Caenorhabditis elegans Histone H2B 1 (his-11) [P04255]

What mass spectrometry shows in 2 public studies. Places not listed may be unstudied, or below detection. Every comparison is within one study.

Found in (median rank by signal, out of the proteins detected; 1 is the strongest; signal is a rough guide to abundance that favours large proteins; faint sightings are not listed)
- dauer larva — rank 520 of 3100 (1 study)
- larva — rank 880 of 3300 (1 study)

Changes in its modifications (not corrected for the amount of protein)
- K117 ubiquitination (diGly remnant on lysine) (P04255): rpn-6 RNAi vs empty-vector RNAi, in whole day-5 adult Caenorhabditis elegans worms: 15x lower (n=3)